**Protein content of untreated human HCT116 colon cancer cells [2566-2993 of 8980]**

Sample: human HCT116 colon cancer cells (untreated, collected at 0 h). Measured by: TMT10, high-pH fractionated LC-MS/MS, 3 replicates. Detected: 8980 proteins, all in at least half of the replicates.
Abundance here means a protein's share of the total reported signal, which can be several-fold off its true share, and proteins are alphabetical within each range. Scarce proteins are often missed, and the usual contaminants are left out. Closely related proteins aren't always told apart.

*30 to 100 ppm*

* AAAS
* AATF
* ABHD11
* ABRACL
* ACAP2
* ACSL1
* ADI1
* ADO
* AFDN
* AIP
* AK4
* AKAP17A
* ALAS1
* ALDOC
* ALG2
* ANO1
* AP1M2
* APP
* ARHGAP35
* ARHGAP5
* ARHGEF12
* ARHGEF16
* ASCC2
* ASMTL
* ASS1
* ATAD1
* ATE1
* ATP5IF1
* ATP5ME
* ATP5PF
* ATP6V0A1
* ATP6V1H
* B2M
* BCAR1
* BRD8
* BROX
* C17orf75
* C8orf33
* CA2
* CALB2
* CAMSAP1
* CAPN7
* CARMIL1
* CASP8
* CBFB
* CCDC50
* CCDC59
* CCZ1/CCZ1B
* CDC123
* CDC34
* CDC37L1
* CDCA2
* CDK5RAP1
* CDK5RAP2
* CDK7
* CDK9
* CDKN2AIP
* CEP55
* CEP78
* CERT1
* CFAP298
* CHD8
* CHMP2A
* CHP1
* CLIP2
* CMAS
* CNOT10
* CNOT2
* COASY
* COG6
* COPG2
* COPS6
* COX5B
* CPS1
* CSNK2B
* CTBP1
* CTSA
* CTU2
* CYB5B
* CYP51A1
* CZIB
* DAG1
* DAP
* DBI
* DCPS
* DCTD
* DDX39A
* DHX40
* DICER1
* DNAJB6
* DNAJC19
* DPH1
* DPH5
* DPM1
* DPY19L1
* DRAP1
* DSC2
* DSCC1
* DSN1
* EED
* EHMT1
* EHMT2
* EIF2B2
* EIF2D
* EIF4A2
* ELMO1
* ELOC
* ENDOD1
* ERI3
* ERMP1
* ETNK1
* EXOC6
* EXOSC1
* EXOSC2
* EZH2
* FAM136A
* FAM91A1
* FAM98B
* FAR1
* FBXO22
* FECH
* FERMT1
* FKBP15
* FOXRED1
* FTO
* FUCA2
* FYCO1
* GABARAPL2
* GABPA
* GALNT1
* GAN
* GARRE1
* GATAD2B
* GBA1
* GCC1
* GGH
* GLMN
* GLYR1
* GMFB
* GNG5
* GNPAT
* GOLGA1
* GOLGA5
* GPRIN1
* GPT2
* GPX8
* GRK2
* GTF2E1
* GTF3C3
* HARS2
* HCCS
* HIF1AN
* HIP1
* HIRIP3
* HLA-B
* HMGB3
* HMGN3
* HOOK3
* HSF1
* IDH2
* IMP4
* IMPDH1
* INPP5K
* INTS10
* INTS12
* INTS4
* INTS7
* INTS9
* IQGAP2
* IRF2BPL
* ISG15
* JMJD1C
* KAT7
* KEAP1
* KIF20A
* KIF22
* KLHDC4
* KYAT3
* LAMP1
* LDLR
* LIMD1
* LIN7C
* LNPEP
* LRRC41
* LRSAM1
* LZIC
* MAGT1
* MAP2K7
* MAP7D1
* MAP7D3
* MAPK14
* MAPRE2
* MCAM
* MED24
* MEMO1
* MEPCE
* METTL3
* MFN2
* MICAL3
* MID1
* MIX23
* MKRN2
* MLKL
* MLLT1
* MRE11
* MRPL10
* MRPL24
* MRPL27
* MRPL38
* MRPL9
* MRPS12
* MRPS18A
* MRPS28
* MRPS30
* MRPS5
* MSH5
* MSI2
* MTMR6
* MTNAP1
* MTR
* MVD
* MYCBP
* MYDGF
* NBN
* NCSTN
* NDC1
* NDRG1
* NDUFA10
* NDUFA2
* NDUFAF2
* NDUFAF4
* NDUFV3
* NEDD4L
* NEDD8-MDP1
* NELFA
* NELFCD
* NELFE
* NEPRO
* NF2
* NFS1
* NFU1
* NHERF2
* NHSL1
* NSUN5
* NUB1
* NUDT4
* NUSAP1
* OCRL
* ODC1
* ORC2
* OSBPL10
* OSBPL11
* OTUD4
* OTUD6B
* OTUD7B
* PACSIN3
* PAFAH1B2
* PALD1
* PANK4
* PARD3
* PATL1
* PAWR
* PAXBP1
* PCNT
* PDPR
* PIBF1
* PIGS
* PIGT
* PIK3C3
* PIK3R3
* PITHD1
* PKP2
* PLEKHA1
* PML
* PNPO
* POLD3
* POLR1G
* POLR2G
* POLR2H
* POLR3E
* PPHLN1
* PPIL3
* PPM1F
* PPP1CB
* PPP1R18
* PPP3CB
* PPP4R2
* PRCC
* PREPL
* PRKCA
* PRMT3
* PRPF38B
* PRPSAP2
* PSMF1
* PSMG2
* PTCD1
* PTDSS1
* PTMS
* PTP4A2
* PTPRF
* QRICH1
* QSER1
* RAB13
* RAB21
* RABGAP1
* RABGGTB
* RAD18
* RAF1
* RAI1
* RANBP9
* RAP2B
* RASAL2
* RAVER1
* RBP7
* RCOR1
* RELCH
* RER1
* REXO4
* RGS10
* RHPN2
* RIC8A
* RIPK1
* RNF214
* RPA3
* RPF1
* RPP30
* RPS29
* RRP36
* RTKN
* S100A16
* SCAMP2
* SCAMP3
* SCARB1
* SDF2L1
* SEC11A
* SEC24A
* SETD2
* SETX
* SFSWAP
* SH3BP1
* SHCBP1
* SHPK
* SLAIN2
* SLBP
* SLC25A19
* SLC39A14
* SLC7A1
* SLU7
* SMAD2
* SMARCD1
* SMARCE1
* SMG9
* SNRPD3
* SP100
* SPINT2
* STAM2
* STAMBP
* STAU2
* STX12
* STX7
* STXBP1
* SUGP1
* SYNM
* SYNRG
* TAF1
* TAF15
* TAF2
* TAOK1
* TATDN1
* TBC1D5
* TENT4B
* TERF2
* TFB1M
* TFCP2
* TGM2
* TGOLN2
* THOC5
* TICAM2/TMED7
* TIMELESS
* TMEM109
* TMEM126A
* TMEM33
* TMEM87A
* TMX2
* TNIP1
* TNPO2
* TNRC6A
* TOMM5
* TOPBP1
* TOR1AIP2
* TOX4
* TRAPPC4
* TRAPPC8
* TRMT6
* TTI1
* TUBA1C
* UBA5
* UBASH3B
* UBE2C
* UBE2D3/UBE2D2
* UBE2H
* UBXN1
* UNG
* UQCRQ
* USE1
* USP16
* USP22
* USP4
* USP47
* VAC14
* VPS33A
* WASHC2A
* WASHC4
* WDR26
* WDR55
* WDR73
* WDR74
* WDR76
* WIZ
* ZBTB7A
* ZC2HC1A
* ZC3H4
* ZC3H7A
* ZC3H7B
* ZFC3H1
* ZFYVE16
* ZNF318
* ZNF598